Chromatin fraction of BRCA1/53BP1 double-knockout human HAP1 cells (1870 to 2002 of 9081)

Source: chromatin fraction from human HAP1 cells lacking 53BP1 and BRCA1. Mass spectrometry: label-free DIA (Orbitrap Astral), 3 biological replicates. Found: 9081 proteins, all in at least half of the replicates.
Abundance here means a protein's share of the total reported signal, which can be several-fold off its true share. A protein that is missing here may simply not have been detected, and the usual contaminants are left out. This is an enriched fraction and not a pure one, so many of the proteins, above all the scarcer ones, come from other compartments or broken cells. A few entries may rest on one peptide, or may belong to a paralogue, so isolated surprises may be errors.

{"Rank": 1870, "Symbol": "TJP2", "Accession": "Q9UDY2", "Description": "Tight junction protein 2", "Amount (ppm)": 57, "Annotated in": "cell junction and adherens junction"}
{"Rank": 1871, "Symbol": "CLUH", "Accession": "O75153", "Description": "Clustered mitochondria protein homolog", "Amount (ppm)": 57, "Annotated in": "cytoplasm and cytoplasmic granule"}
{"Rank": 1872, "Symbol": "HMGN3", "Accession": "Q15651", "Description": "High mobility group nucleosome-binding domain-containing protein 3", "Amount (ppm)": 57, "Annotated in": "nucleus"}
{"Rank": 1873, "Symbol": "MFF", "Accession": "Q9GZY8", "Description": "Mitochondrial fission factor", "Amount (ppm)": 56, "Annotated in": "mitochondrion and peroxisome"}
{"Rank": 1874, "Symbol": "ETHE1", "Accession": "O95571", "Description": "Persulfide dioxygenase ETHE1, mitochondrial", "Amount (ppm)": 56, "Annotated in": "cytoplasm and nucleus"}
{"Rank": 1875, "Symbol": "RPL23", "Accession": "P62829", "Description": "Large ribosomal subunit protein uL14", "Amount (ppm)": 56, "Annotated in": "cytoplasm"}
{"Rank": 1876, "Symbol": "RAB5A", "Accession": "P20339", "Description": "Ras-related protein Rab-5A", "Amount (ppm)": 56, "Annotated in": "cell membrane and early endosome membrane"}
{"Rank": 1877, "Symbol": "TRIP10", "Accession": "Q15642", "Description": "Cdc42-interacting protein 4", "Amount (ppm)": 56, "Annotated in": "cytoplasm and cytoskeleton"}
{"Rank": 1878, "Symbol": "NME4", "Accession": "O00746", "Description": "Nucleoside diphosphate kinase, mitochondrial", "Amount (ppm)": 56, "Annotated in": "mitochondrion"}
{"Rank": 1879, "Symbol": "IVD", "Accession": "P26440", "Description": "Isovaleryl-CoA dehydrogenase, mitochondrial", "Amount (ppm)": 56, "Annotated in": "mitochondrion"}
{"Rank": 1880, "Symbol": "LARS2", "Accession": "Q15031", "Description": "Leucine--tRNA ligase, mitochondrial", "Amount (ppm)": 56, "Annotated in": "mitochondrion"}
{"Rank": 1881, "Symbol": "HDAC6", "Accession": "Q9UBN7", "Description": "Protein deacetylase HDAC6", "Amount (ppm)": 56, "Annotated in": "cytoplasm and cytoskeleton"}
{"Rank": 1882, "Symbol": "DCTN2", "Accession": "Q13561", "Description": "Dynactin subunit 2", "Amount (ppm)": 56, "Annotated in": "cytoplasm and cytoskeleton"}
{"Rank": 1883, "Symbol": "NHP2", "Accession": "Q9NX24", "Description": "H/ACA ribonucleoprotein complex subunit 2", "Amount (ppm)": 56, "Annotated in": "nucleus and nucleolus"}
{"Rank": 1884, "Symbol": "ADRM1", "Accession": "Q16186", "Description": "Proteasomal ubiquitin receptor ADRM1", "Amount (ppm)": 56, "Annotated in": "cytoplasm and nucleus"}
{"Rank": 1885, "Symbol": "HYPK", "Accession": "Q9NX55", "Description": "Huntingtin-interacting protein K", "Amount (ppm)": 56, "Annotated in": "nucleus and cytoplasm"}
{"Rank": 1886, "Symbol": "ABHD10", "Accession": "Q9NUJ1", "Description": "Palmitoyl-protein thioesterase ABHD10, mitochondrial", "Amount (ppm)": 56, "Annotated in": "mitochondrion"}
{"Rank": 1887, "Symbol": "RHOG", "Accession": "P84095", "Description": "Rho-related GTP-binding protein RhoG", "Amount (ppm)": 56, "Annotated in": "cell membrane"}
{"Rank": 1888, "Symbol": "MRPS18A", "Accession": "Q9NVS2", "Description": "Large ribosomal subunit protein mL66", "Amount (ppm)": 56, "Annotated in": "mitochondrion"}
{"Rank": 1889, "Symbol": "DCXR", "Accession": "Q7Z4W1", "Description": "L-xylulose reductase", "Amount (ppm)": 56, "Annotated in": "membrane"}
{"Rank": 1890, "Symbol": "HMGN4", "Accession": "O00479", "Description": "High mobility group nucleosome-binding domain-containing protein 4", "Amount (ppm)": 56, "Annotated in": "nucleus"}
{"Rank": 1891, "Symbol": "NDUFA5", "Accession": "Q16718", "Description": "NADH dehydrogenase [ubiquinone] 1 alpha subcomplex subunit 5", "Amount (ppm)": 56, "Annotated in": "mitochondrion"}
{"Rank": 1892, "Symbol": "MTIF3", "Accession": "Q9H2K0", "Description": "Translation initiation factor IF-3, mitochondrial", "Amount (ppm)": 56, "Annotated in": "mitochondrion"}
{"Rank": 1893, "Symbol": "PPP2R2A", "Accession": "P63151", "Description": "Serine/threonine-protein phosphatase 2A 55 kDa regulatory subunit B alpha isoform", "Amount (ppm)": 56, "Annotated in": ""}
{"Rank": 1894, "Symbol": "SGTA", "Accession": "O43765", "Description": "Small glutamine-rich tetratricopeptide repeat-containing protein alpha", "Amount (ppm)": 56, "Annotated in": "cytoplasm and nucleus"}
{"Rank": 1895, "Symbol": "GADD45GIP1", "Accession": "Q8TAE8", "Description": "Large ribosomal subunit protein mL64", "Amount (ppm)": 56, "Annotated in": "mitochondrion and nucleus"}
{"Rank": 1896, "Symbol": "MAVS", "Accession": "Q7Z434", "Description": "Mitochondrial antiviral-signaling protein", "Amount (ppm)": 56, "Annotated in": "mitochondrion and peroxisome"}
{"Rank": 1897, "Symbol": "DTYMK", "Accession": "P23919", "Description": "Thymidylate kinase", "Amount (ppm)": 56, "Annotated in": ""}
{"Rank": 1898, "Symbol": "AP3B1", "Accession": "O00203", "Description": "AP-3 complex subunit beta-1", "Amount (ppm)": 56, "Annotated in": "cytoplasmic vesicle and clathrin-coated vesicle membrane"}
{"Rank": 1899, "Symbol": "EXOSC4", "Accession": "Q9NPD3", "Description": "Exosome complex component RRP41", "Amount (ppm)": 56, "Annotated in": "cytoplasm and nucleus"}
{"Rank": 1900, "Symbol": "DNAJC7", "Accession": "Q99615", "Description": "DnaJ homolog subfamily C member 7", "Amount (ppm)": 56, "Annotated in": "cytoplasm and nucleus"}
{"Rank": 1901, "Symbol": "PHF14", "Accession": "O94880", "Description": "PHD finger protein 14", "Amount (ppm)": 56, "Annotated in": "nucleus and chromosome"}
{"Rank": 1902, "Symbol": "RAVER1", "Accession": "Q8IY67", "Description": "Ribonucleoprotein PTB-binding 1", "Amount (ppm)": 56, "Annotated in": "nucleus and cytoplasm"}
{"Rank": 1903, "Symbol": "AIMP2", "Accession": "Q13155", "Description": "Aminoacyl tRNA synthase complex-interacting multifunctional protein 2", "Amount (ppm)": 56, "Annotated in": "cytoplasm and cytosol"}
{"Rank": 1904, "Symbol": "MRPL14", "Accession": "Q6P1L8", "Description": "Large ribosomal subunit protein uL14m", "Amount (ppm)": 55, "Annotated in": "mitochondrion"}
{"Rank": 1905, "Symbol": "EMC3", "Accession": "Q9P0I2", "Description": "ER membrane protein complex subunit 3", "Amount (ppm)": 55, "Annotated in": "endoplasmic reticulum"}
{"Rank": 1906, "Symbol": "LIG1", "Accession": "P18858", "Description": "DNA ligase 1", "Amount (ppm)": 55, "Annotated in": "nucleus"}
{"Rank": 1907, "Symbol": "PPT1", "Accession": "P50897", "Description": "Palmitoyl-protein thioesterase 1", "Amount (ppm)": 55, "Annotated in": "lysosome and secreted"}
{"Rank": 1908, "Symbol": "SNTB1", "Accession": "Q13884", "Description": "Beta-1-syntrophin", "Amount (ppm)": 55, "Annotated in": "cell membrane and sarcolemma"}
{"Rank": 1909, "Symbol": "RPL36", "Accession": "Q9Y3U8", "Description": "Large ribosomal subunit protein eL36", "Amount (ppm)": 55, "Annotated in": "cytoplasm and cytosol"}
{"Rank": 1910, "Symbol": "EIF2AK2", "Accession": "P19525", "Description": "Interferon-induced, double-stranded RNA-activated protein kinase", "Amount (ppm)": 55, "Annotated in": "cytoplasm and nucleus"}
{"Rank": 1911, "Symbol": "TRIM33", "Accession": "Q9UPN9", "Description": "E3 ubiquitin-protein ligase TRIM33", "Amount (ppm)": 55, "Annotated in": "nucleus"}
{"Rank": 1912, "Symbol": "AFG3L2", "Accession": "Q9Y4W6", "Description": "Mitochondrial inner membrane m-AAA protease component AFG3L2", "Amount (ppm)": 55, "Annotated in": "mitochondrion"}
{"Rank": 1913, "Symbol": "SLC35B2", "Accession": "Q8TB61", "Description": "Adenosine 3'-phospho 5'-phosphosulfate transporter 1", "Amount (ppm)": 55, "Annotated in": "Golgi"}
{"Rank": 1914, "Symbol": "CDCA5", "Accession": "Q96FF9", "Description": "Sororin", "Amount (ppm)": 55, "Annotated in": "nucleus and chromosome"}
{"Rank": 1915, "Symbol": "FAM120A", "Accession": "Q9NZB2", "Description": "Constitutive coactivator of PPAR-gamma-like protein 1", "Amount (ppm)": 55, "Annotated in": "cytoplasm and cell membrane"}
{"Rank": 1916, "Symbol": "GTF2F2", "Accession": "P13984", "Description": "General transcription factor IIF subunit 2", "Amount (ppm)": 55, "Annotated in": "nucleus"}
{"Rank": 1917, "Symbol": "CARS2", "Accession": "Q9HA77", "Description": "Probable cysteine--tRNA ligase, mitochondrial", "Amount (ppm)": 55, "Annotated in": "mitochondrion"}
{"Rank": 1918, "Symbol": "ACOT9", "Accession": "Q9Y305", "Description": "Acyl-coenzyme A thioesterase 9, mitochondrial", "Amount (ppm)": 55, "Annotated in": "mitochondrion"}
{"Rank": 1919, "Symbol": "NCAPG2", "Accession": "Q86XI2", "Description": "Condensin-2 complex subunit G2", "Amount (ppm)": 55, "Annotated in": "nucleus"}
{"Rank": 1920, "Symbol": "GDI1", "Accession": "P31150", "Description": "Rab GDP dissociation inhibitor alpha", "Amount (ppm)": 55, "Annotated in": "cytoplasm and Golgi"}
{"Rank": 1921, "Symbol": "SPIN1", "Accession": "Q9Y657", "Description": "Spindlin-1", "Amount (ppm)": 55, "Annotated in": "nucleus and nucleolus"}
{"Rank": 1922, "Symbol": "OSBP", "Accession": "P22059", "Description": "Oxysterol-binding protein 1", "Amount (ppm)": 55, "Annotated in": "cytoplasm and cytosol"}
{"Rank": 1923, "Symbol": "PTPRS", "Accession": "Q13332", "Description": "Receptor-type tyrosine-protein phosphatase S", "Amount (ppm)": 54, "Annotated in": "cell membrane and cell projection"}
{"Rank": 1924, "Symbol": "SLC25A4", "Accession": "P12235", "Description": "ADP/ATP translocase 1", "Amount (ppm)": 54, "Annotated in": "mitochondrion and membrane"}
{"Rank": 1925, "Symbol": "NDC1", "Accession": "Q9BTX1", "Description": "Nucleoporin NDC1", "Amount (ppm)": 54, "Annotated in": "nucleus and nuclear pore complex"}
{"Rank": 1926, "Symbol": "LAMC1", "Accession": "P11047", "Description": "Laminin subunit gamma-1", "Amount (ppm)": 54, "Annotated in": "secreted and extracellular space"}
{"Rank": 1927, "Symbol": "UBL4A", "Accession": "P11441", "Description": "Ubiquitin-like protein 4A", "Amount (ppm)": 54, "Annotated in": "cytoplasm and cytosol"}
{"Rank": 1928, "Symbol": "CDH2", "Accession": "P19022", "Description": "Cadherin-2", "Amount (ppm)": 54, "Annotated in": "cell membrane and sarcolemma"}
{"Rank": 1929, "Symbol": "COA6", "Accession": "Q5JTJ3", "Description": "Cytochrome c oxidase assembly factor 6 homolog", "Amount (ppm)": 54, "Annotated in": "mitochondrion"}
{"Rank": 1930, "Symbol": "NUFIP2", "Accession": "Q7Z417", "Description": "FMR1-interacting protein NUFIP2", "Amount (ppm)": 54, "Annotated in": "nucleus and cytoplasm"}
{"Rank": 1931, "Symbol": "NLN", "Accession": "Q9BYT8", "Description": "Neurolysin, mitochondrial", "Amount (ppm)": 54, "Annotated in": "mitochondrion and cytoplasm"}
{"Rank": 1932, "Symbol": "EXOSC3", "Accession": "Q9NQT5", "Description": "Exosome complex component RRP40", "Amount (ppm)": 54, "Annotated in": "cytoplasm and nucleus"}
{"Rank": 1933, "Symbol": "POP1", "Accession": "Q99575", "Description": "Ribonucleases P/MRP protein subunit POP1", "Amount (ppm)": 54, "Annotated in": "nucleus and nucleolus"}
{"Rank": 1934, "Symbol": "MTAP", "Accession": "Q13126", "Description": "S-methyl-5'-thioadenosine phosphorylase", "Amount (ppm)": 54, "Annotated in": "cytoplasm and nucleus"}
{"Rank": 1935, "Symbol": "TMEM192", "Accession": "Q8IY95", "Description": "Transmembrane protein 192", "Amount (ppm)": 54, "Annotated in": "lysosome and late endosome"}
{"Rank": 1936, "Symbol": "STRBP", "Accession": "Q96SI9", "Description": "Spermatid perinuclear RNA-binding protein", "Amount (ppm)": 54, "Annotated in": "cytoplasm"}
{"Rank": 1937, "Symbol": "COPZ1", "Accession": "P61923", "Description": "Coatomer subunit zeta-1", "Amount (ppm)": 54, "Annotated in": "cytoplasm and Golgi"}
{"Rank": 1938, "Symbol": "HIP1", "Accession": "O00291", "Description": "Huntingtin-interacting protein 1", "Amount (ppm)": 54, "Annotated in": "cytoplasm and nucleus"}
{"Rank": 1939, "Symbol": "MAK16", "Accession": "Q9BXY0", "Description": "Protein MAK16 homolog", "Amount (ppm)": 54, "Annotated in": "nucleus and nucleolus"}
{"Rank": 1940, "Symbol": "LYPLA1", "Accession": "O75608", "Description": "Acyl-protein thioesterase 1", "Amount (ppm)": 54, "Annotated in": "cytoplasm and cell membrane"}
{"Rank": 1941, "Symbol": "ENAH", "Accession": "Q8N8S7", "Description": "Protein enabled homolog", "Amount (ppm)": 54, "Annotated in": "cytoplasm and cytoskeleton"}
{"Rank": 1942, "Symbol": "NDUFS6", "Accession": "O75380", "Description": "NADH dehydrogenase [ubiquinone] iron-sulfur protein 6, mitochondrial", "Amount (ppm)": 54, "Annotated in": "mitochondrion"}
{"Rank": 1943, "Symbol": "ARL2", "Accession": "P36404", "Description": "ADP-ribosylation factor-like protein 2", "Amount (ppm)": 54, "Annotated in": "mitochondrion and cytoplasm"}
{"Rank": 1944, "Symbol": "RPL9", "Accession": "P32969", "Description": "Large ribosomal subunit protein uL6", "Amount (ppm)": 54, "Annotated in": "cytoplasm"}
{"Rank": 1945, "Symbol": "MON2", "Accession": "Q7Z3U7", "Description": "Protein MON2 homolog", "Amount (ppm)": 54, "Annotated in": "early endosome membrane"}
{"Rank": 1946, "Symbol": "AP1M1/AP1M2", "Accession": "Q9BXS5", "Description": "AP-1 complex subunit mu-1", "Amount (ppm)": 54, "Annotated in": "Golgi and cytoplasmic vesicle"}
{"Rank": 1947, "Symbol": "KRAS/NRAS/HRAS", "Accession": "P01116", "Description": "GTPase KRas", "Amount (ppm)": 54, "Annotated in": "cell membrane and endomembrane system"}
{"Rank": 1948, "Symbol": "FKBP10", "Accession": "Q96AY3", "Description": "Peptidyl-prolyl cis-trans isomerase FKBP10", "Amount (ppm)": 54, "Annotated in": "endoplasmic reticulum"}
{"Rank": 1949, "Symbol": "ABCB7", "Accession": "O75027", "Description": "Iron-sulfur clusters transporter ABCB7, mitochondrial", "Amount (ppm)": 54, "Annotated in": "mitochondrion"}
{"Rank": 1950, "Symbol": "STXBP1", "Accession": "P61764", "Description": "Syntaxin-binding protein 1", "Amount (ppm)": 54, "Annotated in": "cytoplasm and cytosol"}
{"Rank": 1951, "Symbol": "PPP6R3", "Accession": "Q5H9R7", "Description": "Serine/threonine-protein phosphatase 6 regulatory subunit 3", "Amount (ppm)": 53, "Annotated in": "cytoplasm and nucleus"}
{"Rank": 1952, "Symbol": "MRPL9", "Accession": "Q9BYD2", "Description": "Large ribosomal subunit protein bL9m", "Amount (ppm)": 53, "Annotated in": "mitochondrion"}
{"Rank": 1953, "Symbol": "TXNDC11", "Accession": "Q6PKC3", "Description": "Thioredoxin domain-containing protein 11", "Amount (ppm)": 53, "Annotated in": "endoplasmic reticulum"}
{"Rank": 1954, "Symbol": "AP1B1", "Accession": "Q10567", "Description": "AP-1 complex subunit beta-1", "Amount (ppm)": 53, "Annotated in": "Golgi and cytoplasmic vesicle"}
{"Rank": 1955, "Symbol": "UBQLN4/UBQLN1", "Accession": "Q9NRR5", "Description": "Ubiquilin-4", "Amount (ppm)": 53, "Annotated in": "nucleus and cytoplasm"}
{"Rank": 1956, "Symbol": "NBAS", "Accession": "A2RRP1", "Description": "NBAS subunit of NRZ tethering complex", "Amount (ppm)": 53, "Annotated in": "cytoplasm and endoplasmic reticulum"}
{"Rank": 1957, "Symbol": "DVL1", "Accession": "O14640", "Description": "Segment polarity protein dishevelled homolog DVL-1", "Amount (ppm)": 53, "Annotated in": "cell membrane and cytoplasm"}
{"Rank": 1958, "Symbol": "FANCI", "Accession": "Q9NVI1", "Description": "Fanconi anemia group I protein", "Amount (ppm)": 53, "Annotated in": "nucleus and cytoplasm"}
{"Rank": 1959, "Symbol": "JPT1", "Accession": "Q9UK76", "Description": "Jupiter microtubule associated homolog 1", "Amount (ppm)": 53, "Annotated in": "nucleus and cytoplasm"}
{"Rank": 1960, "Symbol": "AGK", "Accession": "Q53H12", "Description": "Acylglycerol kinase, mitochondrial", "Amount (ppm)": 53, "Annotated in": "mitochondrion"}
{"Rank": 1961, "Symbol": "FNDC3A", "Accession": "Q9Y2H6", "Description": "Fibronectin type-III domain-containing protein 3A", "Amount (ppm)": 53, "Annotated in": "Golgi"}
{"Rank": 1962, "Symbol": "RMDN3", "Accession": "Q96TC7", "Description": "Regulator of microtubule dynamics protein 3", "Amount (ppm)": 53, "Annotated in": "mitochondrion and cytoplasm"}
{"Rank": 1963, "Symbol": "ZMAT2", "Accession": "Q96NC0", "Description": "Zinc finger matrin-type protein 2", "Amount (ppm)": 53, "Annotated in": "nucleus"}
{"Rank": 1964, "Symbol": "UTP15", "Accession": "Q8TED0", "Description": "U3 small nucleolar RNA-associated protein 15 homolog", "Amount (ppm)": 53, "Annotated in": "nucleus and nucleolus"}
{"Rank": 1965, "Symbol": "PIGG", "Accession": "Q5H8A4", "Description": "GPI ethanolamine phosphate transferase 2, catalytic subunit", "Amount (ppm)": 53, "Annotated in": "endoplasmic reticulum"}
{"Rank": 1966, "Symbol": "NOC4L", "Accession": "Q9BVI4", "Description": "Nucleolar complex protein 4 homolog", "Amount (ppm)": 53, "Annotated in": "nucleus and nucleolus"}
{"Rank": 1967, "Symbol": "PAK2", "Accession": "Q13177", "Description": "Serine/threonine-protein kinase PAK 2", "Amount (ppm)": 53, "Annotated in": "cytoplasm and nucleus"}
{"Rank": 1968, "Symbol": "AGL", "Accession": "P35573", "Description": "Glycogen debranching enzyme", "Amount (ppm)": 53, "Annotated in": "cytoplasm"}
{"Rank": 1969, "Symbol": "RAD50", "Accession": "Q92878", "Description": "DNA repair protein RAD50", "Amount (ppm)": 53, "Annotated in": "nucleus and chromosome"}
{"Rank": 1970, "Symbol": "CBS", "Accession": "P35520", "Description": "Cystathionine beta-synthase", "Amount (ppm)": 53, "Annotated in": "cytoplasm and nucleus"}
{"Rank": 1971, "Symbol": "CPVL", "Accession": "Q9H3G5", "Description": "Probable serine carboxypeptidase CPVL", "Amount (ppm)": 53, "Annotated in": ""}
{"Rank": 1972, "Symbol": "ACD", "Accession": "Q96AP0", "Description": "Adrenocortical dysplasia protein homolog", "Amount (ppm)": 53, "Annotated in": "nucleus and chromosome"}
{"Rank": 1973, "Symbol": "SDF2", "Accession": "Q99470", "Description": "Stromal cell-derived factor 2", "Amount (ppm)": 53, "Annotated in": "secreted"}
{"Rank": 1974, "Symbol": "SLC25A13", "Accession": "Q9UJS0", "Description": "Electrogenic aspartate/glutamate antiporter SLC25A13, mitochondrial", "Amount (ppm)": 53, "Annotated in": "mitochondrion"}
{"Rank": 1975, "Symbol": "CHMP4B", "Accession": "Q9H444", "Description": "Charged multivesicular body protein 4b", "Amount (ppm)": 53, "Annotated in": "cytoplasm and cytosol"}
{"Rank": 1976, "Symbol": "PPWD1", "Accession": "Q96BP3", "Description": "Peptidylprolyl isomerase domain and WD repeat-containing protein 1", "Amount (ppm)": 53, "Annotated in": "nucleus"}
{"Rank": 1977, "Symbol": "LRPAP1", "Accession": "P30533", "Description": "Alpha-2-macroglobulin receptor-associated protein", "Amount (ppm)": 53, "Annotated in": "rough endoplasmic reticulum lumen and endoplasmic reticulum"}
{"Rank": 1978, "Symbol": "STUB1", "Accession": "Q9UNE7", "Description": "E3 ubiquitin-protein ligase CHIP", "Amount (ppm)": 53, "Annotated in": "cytoplasm and nucleus"}
{"Rank": 1979, "Symbol": "RDH13", "Accession": "Q8NBN7", "Description": "Retinol dehydrogenase 13", "Amount (ppm)": 52, "Annotated in": "mitochondrion"}
{"Rank": 1980, "Symbol": "RETSAT", "Accession": "Q6NUM9", "Description": "All-trans-retinol 13,14-reductase", "Amount (ppm)": 52, "Annotated in": "endoplasmic reticulum"}
{"Rank": 1981, "Symbol": "NADK2", "Accession": "Q4G0N4", "Description": "NAD kinase 2, mitochondrial", "Amount (ppm)": 52, "Annotated in": "mitochondrion"}
{"Rank": 1982, "Symbol": "SCAF11", "Accession": "Q99590", "Description": "Protein SCAF11", "Amount (ppm)": 52, "Annotated in": "nucleus"}
{"Rank": 1983, "Symbol": "CUL1", "Accession": "Q13616", "Description": "Cullin-1", "Amount (ppm)": 52, "Annotated in": ""}
{"Rank": 1984, "Symbol": "SVIP", "Accession": "Q8NHG7", "Description": "Small VCP/p97-interacting protein", "Amount (ppm)": 52, "Annotated in": "membrane and smooth endoplasmic reticulum membrane"}
{"Rank": 1985, "Symbol": "IGF2R", "Accession": "P11717", "Description": "Cation-independent mannose-6-phosphate receptor", "Amount (ppm)": 52, "Annotated in": "Golgi and endosome membrane"}
{"Rank": 1986, "Symbol": "MRPS15", "Accession": "P82914", "Description": "Small ribosomal subunit protein uS15m", "Amount (ppm)": 52, "Annotated in": "mitochondrion"}
{"Rank": 1987, "Symbol": "SLC7A3", "Accession": "Q8WY07", "Description": "Cationic amino acid transporter 3", "Amount (ppm)": 52, "Annotated in": "cell membrane"}
{"Rank": 1988, "Symbol": "JPT2", "Accession": "Q9H910", "Description": "Jupiter microtubule associated homolog 2", "Amount (ppm)": 52, "Annotated in": "cytoplasm and nucleus"}
{"Rank": 1989, "Symbol": "BRIX1", "Accession": "Q8TDN6", "Description": "Ribosome biogenesis protein BRX1 homolog", "Amount (ppm)": 52, "Annotated in": "nucleus and nucleolus"}
{"Rank": 1990, "Symbol": "UBE2T", "Accession": "Q9NPD8", "Description": "Ubiquitin-conjugating enzyme E2 T", "Amount (ppm)": 52, "Annotated in": "nucleus"}
{"Rank": 1991, "Symbol": "DHTKD1", "Accession": "Q96HY7", "Description": "2-oxoadipate dehydrogenase complex component E1", "Amount (ppm)": 52, "Annotated in": "mitochondrion"}
{"Rank": 1992, "Symbol": "TMEM205", "Accession": "Q6UW68", "Description": "Transmembrane protein 205", "Amount (ppm)": 52, "Annotated in": "membrane"}
{"Rank": 1993, "Symbol": "SLC25A10", "Accession": "Q9UBX3", "Description": "Mitochondrial dicarboxylate carrier", "Amount (ppm)": 52, "Annotated in": "mitochondrion"}
{"Rank": 1994, "Symbol": "TTLL12", "Accession": "Q14166", "Description": "Tubulin--tyrosine ligase-like protein 12", "Amount (ppm)": 52, "Annotated in": "cytoplasm and midbody"}
{"Rank": 1995, "Symbol": "MTPAP", "Accession": "Q9NVV4", "Description": "Poly(A) RNA polymerase, mitochondrial", "Amount (ppm)": 52, "Annotated in": "cytoplasm and mitochondrion"}
{"Rank": 1996, "Symbol": "TBCD", "Accession": "Q9BTW9", "Description": "Tubulin-specific chaperone D", "Amount (ppm)": 52, "Annotated in": "cell junction and tight junction"}
{"Rank": 1997, "Symbol": "GALNT2", "Accession": "Q10471", "Description": "Polypeptide N-acetylgalactosaminyltransferase 2", "Amount (ppm)": 52, "Annotated in": "Golgi and secreted"}
{"Rank": 1998, "Symbol": "PIGS", "Accession": "Q96S52", "Description": "GPI-anchor transamidase component PIGS", "Amount (ppm)": 52, "Annotated in": "endoplasmic reticulum"}
{"Rank": 1999, "Symbol": "KIF2C/KIF2B", "Accession": "Q99661", "Description": "Kinesin-like protein KIF2C", "Amount (ppm)": 52, "Annotated in": "cytoplasm and cytoskeleton"}
{"Rank": 2000, "Symbol": "REXO4", "Accession": "Q9GZR2", "Description": "RNA exonuclease 4", "Amount (ppm)": 52, "Annotated in": "nucleus and nucleolus"}
{"Rank": 2001, "Symbol": "PURA", "Accession": "Q00577", "Description": "Transcriptional activator protein Pur-alpha", "Amount (ppm)": 52, "Annotated in": "nucleus"}
{"Rank": 2002, "Symbol": "SMARCD1", "Accession": "Q96GM5", "Description": "SWI/SNF-related matrix-associated actin-dependent regulator of chromatin subfamily D member 1", "Amount (ppm)": 52, "Annotated in": "nucleus"}